## Mus musculus 3-keto-steroid reductase/17-beta-hydroxysteroid dehydrogenase 7 (Hsd17b7)

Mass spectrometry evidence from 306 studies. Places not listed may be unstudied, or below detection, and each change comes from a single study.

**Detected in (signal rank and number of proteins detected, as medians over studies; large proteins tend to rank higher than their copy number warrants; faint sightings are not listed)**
• ovary: rank 1100 of 5900 (1 study)
• mini-oocytes: rank 1200 of 6000 (1 study)
• lymph node fibroblastic reticular cells: rank 820 of 2800 (1 study)
• oocytes and preimplantation embryos: rank 800 of 2600 (1 study)
• dorsal root ganglion: rank 1600 of 7900 (3 studies, 1000 to 2100)
• sciatic nerve: rank 1600 of 6700 (4 studies, 1300 to 1900)
• cardiac endothelial cells: rank 900 of 2100 (1 study)
• paw skin: rank 1700 of 6900 (2 studies, 1600 to 1700)
• full-grown oocytes: rank 1100 of 3200 (2 studies, 820 to 1500)
• hepatocytes: rank 1900 of 7100 (2 studies, 1600 to 2100)
• oocytes: rank 1300 of 3600 (3 studies, 1200 to 2200)
• TtT/GF cells: rank 1000 of 2000 (1 study)
• hippocampal neurons: rank 2000 of 7300 (2 studies, 1500 to 2500)
• macrophages: rank 1800 of 5500 (2 studies, 1700 to 1900)
• liver: rank 1800 of 4900 (77 studies, middle half 1500 to 2300)
• Hoxb8-derived neutrophils: rank 1600 of 3900 (1 study)
• primary neurons: rank 2600 of 9200 (1 study)
• gonadal white adipocytes: rank 2400 of 7600 (1 study)
• pulmonary artery smooth muscle cells: rank 1300 of 2200 (1 study)
• skin: rank 1400 of 2600 (3 studies, 1100 to 3600)
• J774A.1 cells: rank 2200 of 5900 (1 study)
• sperm: rank 1700 of 3400 (2 studies, 1600 to 1700)
• pericytes: rank 2000 of 5000 (1 study)
• AML12 cells: rank 2100 of 5600 (2 studies, 2000 to 2300)
• cortex: rank 2400 of 6700 (1 study)
• MII oocytes: rank 2100 of 5200 (2 studies, 1700 to 2600)
• late 1-cell embryo: rank 2100 of 5200 (2 studies, 1500 to 2800)
• Paneth cells (Mus musculus with Salmonella enterica): rank 2000 of 4600 (1 study)
• 1-cell embryo: rank 1500 of 2500 (1 study)
• pancreatic cancer organoids: rank 2200 of 5100 (1 study)
• small intestine epithelium: rank 2200 of 4900 (1 study)
• cardiomyocytes: rank 2400 of 5800 (2 studies, 2300 to 2500)
• primary hepatocytes: rank 2300 of 4900 (2 studies, 2200 to 2400)
• bone marrow-derived dendritic cells (Mus musculus with Murine coronavirus): rank 1600 of 2600 (1 study)
• Neuro-2a cells: rank 2700 of 6900 (3 studies, 1300 to 4500)
• cancer-associated fibroblasts: rank 2500 of 5500 (1 study)
• tenocytes: rank 2600 of 6200 (1 study)
• astrocytes: rank 2800 of 6800 (2 studies, 2600 to 2900)
• intestinal organoids: rank 2300 of 4600 (3 studies, 1800 to 3500)
• spinal cord neural stem cells: rank 2500 of 5400 (1 study)
• Th17 cells: rank 2600 of 6000 (1 study)
• primary myoblasts: rank 2400 of 5000 (2 studies, 2400 to 2500)
• cultured hippocampal neurons: rank 2300 of 4400 (1 study)
• C2C12 myotubes: rank 2100 of 3800 (3 studies, 1300 to 2400)
• granulosa cells: rank 1900 of 3200 (1 study)
• embryonic fibroblasts: rank 2800 of 6400 (17 studies, middle half 2000 to 3700)
• calvarial osteoblasts: rank 2400 of 4800 (1 study)
• Paneth cells: rank 2400 of 4600 (1 study)
• fetal liver HSPCs: rank 2100 of 3800 (1 study)
• Hepa 1-6 cells: rank 3100 of 7800 (1 study)
• iKras PDAC cells: rank 2500 of 5100 (1 study)
• BV-2 cells: rank 3300 of 8100 (1 study)
• N9 microglia: rank 2900 of 6300 (1 study)
• RAW264.7 cells (Mus musculus with Streptococcus suis): rank 2000 of 2800 (1 study)
• cortical astrocytes: rank 3000 of 6500 (1 study)
• cytotoxic T cells: rank 3100 of 6600 (5 studies, 2800 to 3800)
• C2C12 cells: rank 3000 of 6100 (2 studies, 2200 to 3800)
• subcutaneous adipose tissue: rank 3600 of 8700 (1 study)
• Hoxb8 progenitor cells: rank 2800 of 4800 (1 study)
• late 2-cell embryo: rank 2900 of 5200 (2 studies, 2300 to 3500)
• fibroblasts: rank 3600 of 7900 (1 study)
• intestinal epithelial cells: rank 3500 of 7300 (1 study)
• colon epithelial cells: rank 2800 of 4700 (5 studies, 2000 to 4300)
• Ba/F3 cells: rank 3100 of 5700 (1 study)
• MutuDC cells: rank 3300 of 6400 (1 study)
• NIH-3T3 cells: rank 3300 of 6200 (4 studies, 3100 to 4100)
• T cells: rank 3600 of 7400 (1 study)
• spinal cord stem cell cultures: rank 3600 of 7700 (1 study)
• epididymal white adipose tissue: rank 3400 of 6700 (2 studies, 2600 to 4200)
• pancreatic islets: rank 3800 of 8400 (3 studies, 3700 to 4500)
• heart left ventricle: rank 3000 of 5000 (1 study)
• spinal cord: rank 3100 of 5300 (2 studies, 1900 to 4300)
• LM3 cells: rank 3200 of 5800 (1 study)
• gastric epithelial cells: rank 2800 of 4400 (1 study)
• pancreatic cancer cells: rank 3600 of 7100 (1 study)
• skin fibroblasts: rank 3100 of 5400 (1 study)
• podocytes: rank 3800 of 7400 (1 study)
• nucleus pulposus: rank 2800 of 4300 (1 study)
• heart: rank 3500 of 6500 (3 studies, 2700 to 4100)
• visceral adipose tissue: rank 4100 of 8700 (1 study)
• cortical neurons: rank 3300 of 5800 (6 studies, 960 to 4400)
• Th2 cells: rank 3700 of 7200 (2 studies, 3200 to 4200)
• right ventricle: rank 3100 of 4900 (1 study)
• RAW264.7 cells: rank 3300 of 5500 (2 studies)
• bone marrow-derived macrophages: rank 3500 of 6300 (5 studies, 2800 to 5200)
• embryo head: rank 3800 of 7400 (1 study)
• prefrontal cortex: rank 3300 of 5500 (2 studies)
• cortical neurons (Mus musculus with West Nile virus): rank 3100 of 4800 (1 study)
• γδT17 cells: rank 3500 of 6100 (1 study)
• IMG microglial cells: rank 4100 of 7700 (2 studies, 4000 to 4200)
• cultured microglia: rank 4000 of 7000 (1 study)
• B16 cells: rank 3500 of 5600 (1 study)
• activated B cells: rank 4200 of 7800 (2 studies, 3800 to 4600)
• colon: rank 4500 of 8800 (3 studies, 3700 to 6100)
• colon epithelium (Mus musculus with Citrobacter rodentium): rank 3800 of 6300 (1 study)
• CD4+ T cells: rank 4000 of 7100 (5 studies, 3800 to 4900)
• hematopoietic progenitor cells: rank 3900 of 6600 (1 study)
• neural stem cells: rank 3800 of 6200 (2 studies, 2200 to 5500)
• ML-1 cells: rank 4100 of 7000 (1 study)
• brain endothelial cells: rank 4100 of 7200 (1 study)
• immortalized bone marrow-derived macrophages: rank 3900 of 6300 (1 study)
• NSC-34 cells: rank 3900 of 6300 (1 study)
• small cell lung cancer cells: rank 3700 of 5700 (1 study)
• spermatogonia: rank 4200 of 7300 (1 study)
• CD8+ T cells: rank 4100 of 6900 (7 studies, 2700 to 5100)
• lung tumor: rank 3800 of 5500 (1 study)
• posterior presomitic mesoderm: rank 4400 of 7400 (1 study)
• CGR8 cells: rank 4000 of 6000 (1 study)
• B cells: rank 4500 of 7500 (1 study)
• subcutaneous white adipose tissue: rank 4300 of 6900 (2 studies, 3800 to 4900)
• embryonic stem cells: rank 4300 of 6800 (3 studies, 2500 to 4500)
• MH22a cells: rank 4200 of 6300 (1 study)
• MIN6 cells: rank 4800 of 8300 (1 study)
• small intestine: rank 4400 of 6900 (1 study)
• brown adipose tissue: rank 4200 of 6100 (3 studies, 3700 to 4400)
• kidney: rank 4500 of 7000 (6 studies, 3200 to 5800)
• stomach: rank 4800 of 7700 (2 studies, 4700 to 4900)
• lymph node T cells: rank 4500 of 7000 (1 study)
• ileum: rank 4200 of 6100 (1 study)
• mast cells: rank 4400 of 6600 (1 study)
• cerebral cortex: rank 4600 of 7100 (4 studies, 4000 to 5300)
• spermatocytes: rank 4600 of 7000 (1 study)
• brain: rank 4700 of 7300 (8 studies, middle half 3600 to 5300)
• thalamus: rank 5200 of 8800 (1 study)
• lung: rank 4700 of 7300 (4 studies, 4300 to 5800)
• hippocampus: rank 4700 of 7300 (6 studies, 2800 to 5000)
• anterior presomitic mesoderm: rank 4800 of 7500 (1 study)
• lung fibroblasts: rank 4700 of 7100 (1 study)
• intestine: rank 5100 of 8000 (1 study)
• forebrain: rank 5000 of 7600 (1 study)
• striatum: rank 5200 of 7800 (3 studies, 2600 to 5900)
• spinal cord macrophages: rank 5400 of 8400 (1 study)
• somites: rank 5100 of 7500 (1 study)
• glomeruli: rank 5900 of 9700 (1 study)
• testis: rank 5500 of 8600 (3 studies, 2400 to 5900)

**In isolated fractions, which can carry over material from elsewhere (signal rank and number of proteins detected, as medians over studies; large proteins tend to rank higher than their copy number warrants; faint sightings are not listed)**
• liver, mitochondria: rank 820 of 2700 (1 study)
• mesothelial cells, membranes: rank 1300 of 6000 (1 study)
• bone marrow, membranes: rank 1600 of 8500 (1 study)
• cortical neuron neurites, neurites: rank 1300 of 4500 (1 study)
• liver, cytoplasm: rank 1700 of 6600 (1 study)
• cortical neuron soma, soma: rank 1600 of 5800 (1 study)
• liver, nuclear extract: rank 1800 of 6500 (1 study)

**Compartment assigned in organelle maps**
• endoplasmic reticulum: cortical neurons

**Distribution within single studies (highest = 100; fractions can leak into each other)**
• MII oocytes 100, late 1-cell embryo 90, late 2-cell embryo 55, 4-cell embryo 44, down to blastocyst 20
• BV-2 cells 100, cultured microglia 63, microglia 3
• liver 100, kidney 60, brain 56
• liver 100, stomach 38, small intestine 34, subcutaneous white adipose tissue 27, down to bone marrow 21
• sciatic nerve 100, paw skin 85, dorsal root ganglion 72, dorsal spinal cord 33
• fractions of 4T1 cells: blebbisomes 100, 2800 g pellet 31, large extracellular vesicles 24, motile vesicles 20, down to small extracellular vesicles 6

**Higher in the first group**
• primary B cells from mouse lymph nodes, activated in culture | LPS + IL-4 stimulation vs naive | 5.6x (n=3)
• primary B cells from mouse lymph nodes | activated vs naive | 3.5x (n=3)
• CD19+ B cells sorted from lymph nodes of adult C57BL/6 mice | LPS and IL-4 (24 h) vs naive | 2.8x (n=3)
• splenic CD23+ B cells from mice, purified and stimulated in vitro | TLR9 ligand added vs none, in wild-type B cells stimulated with anti-IgM and anti-CD40 | 2x (n=4)
• splenic CD23+ B cells from mice, purified and stimulated in vitro | TLR9 ligand added vs none, in Rock1 knockout B cells stimulated with anti-IgM and anti-CD40 | 1.7x (n=4)
• B cells purified from lymph nodes of adult C57BL/6 mice | anti-CD40 (40 h) vs naive | 1.9x (n=3)
• B cells purified from lymph nodes of adult C57BL/6 mice | anti-CD40 + IL-4 (40 h) vs naive | 2.8x (n=3)
• B cells purified from lymph nodes of adult C57BL/6 mice | anti-IgM (40 h) vs naive | 2.9x (n=3)
• B cells purified from lymph nodes of adult C57BL/6 mice | anti-IgM + anti-CD40 (40 h) vs naive | 4.1x (n=3); this study has 2 more such comparisons
• membrane fraction of bone marrow cells from INR leukemic mice cultured ex vivo | methyl beta-cyclodextrin (24 h) vs vehicle | 1.8x (n=3)
• mitochondria isolated from immortalized mouse brown adipocytes differentiated in culture | Mtch2 siRNA knockdown vs control siRNA | 1.5x (n=4)
• cultured Kras-driven mouse cancer cells (PMXS vector control line) | 24 h starvation vs untreated | 1.3x (n=3)
• primary CD4+ T cells from mice transduced with an empty vector | CD3/CD28 activation for 48 h vs non-stimulated, empty vector | 2.1x (n=4)
• CD8+ T cells from wild-type mice | CD3/CD28 stimulation for 48 h vs not stimulated, Foxk1 knockout | 3.6x (n=4)
• EpCAM+ colonic epithelial cells sorted from distal colon of C57BL/6 mice | CRM12 C. rodentium-attached cells (6 dpi) vs uninfected | 1.4x (n=3)
• duodenum of adult MCPT5Cre x ST2f/f mast cell ST2 conditional knockout mice | Hpb infection (day 14) vs naive, in mast cell ST2 cKO mice | 2.2x (n=4)
• mouse embryonic stem cell-derived gastruloids | 96 h vs 0 h | 1.6x (n=3)
• mouse embryonic stem cell-derived gastruloids | 120 h vs 0 h | 2.4x (n=3)
• neutrophils differentiated from mouse Hoxb8 cells for 4 days vs mouse Hoxb8 cell-derived progenitors, before differentiation | day 4 neutrophils vs day 0 progenitors, control cells | 2.5x (n=3)
• mitochondria isolated from liver of adult C3H/HeJ mice | DEN-induced tumor vs nontumor tissue of DEN-treated mice | 2.4x (n=9)
• liver of C57BL/6N-background mice | Apc/Smad4 intestinal cancer cachexia vs wild-type littermates, males | 1.4x (n=2)
• liver of BALB/c nude mice | SEKI melanoma xenograft cachexia vs tumour-free controls, females | 1.4x (n=2)
• liver of BALB/c nude mice | SEKI melanoma xenograft cachexia vs tumour-free controls, males | 1.4x (n=2)
• liver of mice | Coasy ASO vs control ASO, both on CDAHFD | 1.5x (n=6)
• ultrapure mitochondria isolated from liver of adult male C57BL/6N mice on a high-fat diet | IMT vs vehicle, both on a high-fat diet | 1.7x (n=3)
• liver of adult male C57BL/6J mice | high-fat diet vs normal chow diet | 1.7x (n=2)
• liver of female Lal-/- (lysosomal acid lipase-deficient) mice | lanifibranor (30 mg/kg, 21 days) vs vehicle | 3x (n=4)
• liver of mice | liver-specific Lonp1 knockout vs wild type | 1.5x (n=3)
• cytoplasmic fraction of livers from 3-month-old C57BL/6 mice | hepatocyte-specific Atg7 knockout vs control | 1.8x
• cytoplasmic fraction of livers from 3-month-old C57BL/6 mice | hepatocyte Atg7 knockout with p62 S351A vs control | 1.9x
• cultured primary mouse mast cells | IL-4 and IL-33 vs untreated | 1.7x (n=4)
• cultured primary mouse mast cells | IgE, IL-4 and IL-33 vs untreated | 1.7x (n=4)
• mouse embryonic fibroblast (MEF) cells | osmotic stress (sucrose 450 mosm/L, 24 h) vs control medium, both mock transfected | 2.1x (n=5)
• mouse embryonic fibroblast (MEF) cells | osmotic stress (sucrose 450 mosm/L, 24 h) vs control medium, both Bpgm knockdown | 1.8x (n=5)
• MutuDC dendritic cell line from mouse | CpG vs mock | 1.6x (n=3)
• NIH 3T3 mouse fibroblasts embedded in 3D collagen type I matrices | anoxia vs normoxia, both in soft collagen matrix | 1.6x (n=3)
• oocytes isolated from mouse ovaries | postnatal day 5 vs day 2 | 5.5x (n=6)
• pancreatic islets of female mice | beta-cell Vps41 knockout vs floxed control | 3.9x (n=3)
• primary hepatocytes isolated from liver of adult male C57BL/6NTac mice and 2D-cultured vs liver of adult male C57BL/6NTac mice | 24 h 2D culture of primary hepatocytes vs whole liver | 1.7x (n=8)
• primary myoblasts isolated from mouse gastrocnemius muscle and expanded in culture | ERK inhibitor (24 h) vs DMSO | 5x (n=3)
• back skin of adult mice | imiquimod with vehicle gel vs vehicle gel only | 1.6x (n=6)
• sorted male germ cells from mouse testis | zygotene vs leptotene spermatocytes | 1.7x (n=3)
• splenic B cells from adult C57BL/6J mice | fluvastatin pre-treatment vs none, both LPS + IL-4 in normal medium | 1.7x (n=4)
• subcutaneous white adipose tissue of male C57BL/6J mice | cold (5 °C) vs thermoneutral (30 °C), 3 weeks | 1.8x (n=5)

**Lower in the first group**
• blastocysts from C57BL/6J female x PWK/PhJ male mice, cultured in vitro from 8-cell embryos vs full-grown oocytes of C57BL/6J female mice | blastocyst vs full-grown oocyte | quantified only in Full-grown oocyte (n=2)
• single pre-implantation mouse embryos | mTOR inhibitor (5 days) vs normal E4.5 | quantified only in E4.5 normal (n=4)
• cultured mouse cells with wild-type ZNG1 | Beng50 vs untreated, wild-type cells | 2.1x (n=4)
• forepaws of mice | RDEB vs wild type, 10 weeks old | 2x (n=3)
• hearts of adult C57BL/6J mice | Alpk3 W1538X mutant (control AAV9) vs wild type | 1.6x (n=5)
• mouse oocytes and preimplantation embryos | late 2-cell embryo vs late 1-cell embryo | 1.6x (n=3)
• liver of mice | 2% cholesterol vs none, both Coasy ASO on CDAHFD | 2.7x (n=6)
• liver of mice | advanced NASH (fibrotic) vs normal | 2.6x (n=8)
• liver of mice | long-acting glucagon analogue vs vehicle, chow diet | 1.9x (n=4)
• mouse MH22a hepatoma cells | tirapazamine-resistant subline (kept in 5 µM tirapazamine) vs parental line | 1.3x (n=3)
• oocyte-like cells (mini-oocytes) induced in culture from mouse embryonic stem cells vs fully grown oocytes collected from ovaries of mice | 4F mini-oocytes (day 21) vs in vivo fully grown oocytes | 1.7x (n=3)
• oocyte-like cells (mini-oocytes) induced in culture from mouse embryonic stem cells vs fully grown oocytes collected from ovaries of mice | 8F mini-oocytes (day 21) vs in vivo fully grown oocytes | 1.7x (n=3)
• neural stem cells differentiated in culture from mouse E14 embryonic stem cells | Mettl9 knockout vs wild type | 1.5x (n=3)
• RAW264.7-Dox-Cas9 mouse macrophage cells with Cas9 induced by doxycycline | Psmb7 knockout vs ROSA control knockout, untreated | 1.6x (n=3)
• right ventricle of mice | Pkp2 conditional knockout vs control | 1.4x (n=5)
• sciatic nerve of C57BL/6J mice | 14-week-old vs 4-week-old females | 2.1x (n=3)
• sciatic nerve of 4-week-old male mice | spared nerve injury vs sham surgery, 14 days after | 2x (n=6)

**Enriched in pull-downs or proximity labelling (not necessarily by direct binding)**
• benzonase-treated chromatin immunoprecipitates from formaldehyde-crosslinked liver of C57BL/6N mice | PROX1 pull-down vs IgG control, with benzonase | quantified only in PROX1 (n=4)

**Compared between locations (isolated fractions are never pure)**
• Mus musculus | dorsal spinal cord vs dorsal root ganglia | 2.1x lower (n=6)
• Mus musculus | villi vs crypts, both pair-fed | 2.6x higher (n=7)
• Mus musculus nuclear extract | kidney vs liver, ZT4 | 4.5x lower (n=3)
• Mus musculus nuclear extract | kidney vs liver, ZT7 | 5.8x lower (n=3)
• Mus musculus nuclear extract | kidney vs liver, ZT10 | 4.5x lower (n=3)
• Mus musculus | liver vs brain | 1.8x higher (n=2)
• Mus musculus nuclear extract | lung vs liver, ZT7 | 5.2x lower (n=3)
• Mus musculus nuclear extract | lung vs liver, ZT10 | 5x lower (n=3)